== Ethanolamine ammonia-lyase large subunit (eutB), Pseudomonas putida ==

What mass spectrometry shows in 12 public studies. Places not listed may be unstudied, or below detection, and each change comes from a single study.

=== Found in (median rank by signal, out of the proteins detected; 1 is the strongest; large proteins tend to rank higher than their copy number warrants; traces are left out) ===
cultured cells [rank 1300 of 2100 (12 studies, middle half 1100 to 1300)]

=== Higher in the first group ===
gacA deletion vs parent strain, in engineered Pseudomonas putida KT2440 strain 2162 cells: 2x (n=4)
isoprenol vs no isoprenol, in Pseudomonas putida KT2440 strain HGL0640 cultured in M9 glucose medium: 1.7x (n=3)
acetate vs glucose as carbon source, in Pseudomonas putida KT2440 wild-type strain cultures: quantified only in WT acetate (n=3)
CRISPRi PP_0368+PP_0751+PP_0812+PP_0815 vs control strain, in Pseudomonas putida KT2440 CRISPRi strains engineered for isoprenol production: 1.9x (n=3)
CRISPRi PP_0368+PP_0751+PP_0812 vs control strain, in Pseudomonas putida KT2440 CRISPRi strains engineered for isoprenol production: 1.7x (n=3)
CRISPRi PP_0368+PP_0751+PP_4189 vs control strain, in Pseudomonas putida KT2440 CRISPRi strains engineered for isoprenol production: 1.8x (n=3)
CRISPRi PP_0368+PP_0812+PP_0813+PP_0815 vs control strain, in Pseudomonas putida KT2440 CRISPRi strains engineered for isoprenol production: 2x (n=3); this study has 8 more such comparisons

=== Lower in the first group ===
p-coumarate added to D-alanine and L-malate vs D-alanine and L-malate alone, in engineered Pseudomonas putida KT2440 strain grown in M9 minimal medium: 2.2x (n=3)
isoprenol vs no isoprenol, in Pseudomonas putida KT2440 strain HGL0496 cultured in M9 glucose medium: 4.1x (n=3)
isoprenol vs no isoprenol, in Pseudomonas putida KT2440 strain HGL0500 cultured in M9 glucose medium: 5.1x (n=3)
1 g/L isoprenol vs no isoprenol, in Pseudomonas putida KT2440 carrying an empty vector: 3.9x (n=4)
CRISPRi PP_0751+PP_1317 vs control strain, in Pseudomonas putida KT2440 CRISPRi strains engineered for isoprenol production: 2x (n=3)
CRISPRi PP_0751+PP_2136 vs control strain, in Pseudomonas putida KT2440 CRISPRi strains engineered for isoprenol production: 2.5x (n=3)